# Streptococcus pneumoniae Membrane protein insertase YidC (yidC) [A0A0H2ZRG2]

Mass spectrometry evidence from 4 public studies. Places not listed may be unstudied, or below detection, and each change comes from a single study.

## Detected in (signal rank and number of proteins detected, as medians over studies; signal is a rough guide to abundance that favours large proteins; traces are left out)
- cultured cells — #560 of 1200 (2 studies, 450 to 670)

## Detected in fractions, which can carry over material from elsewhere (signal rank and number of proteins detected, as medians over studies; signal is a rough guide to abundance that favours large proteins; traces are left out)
- cultured cells, extracellular vesicles — #74 of 660 (1 study)

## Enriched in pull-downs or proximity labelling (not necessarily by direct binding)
- GpsB-FLAG pull-down vs untagged wild-type mock pull-down [anti-FLAG pull-downs from formaldehyde-crosslinked Streptococcus pneumoniae D39 cells grown in BHI medium]: 2.7x (n=3)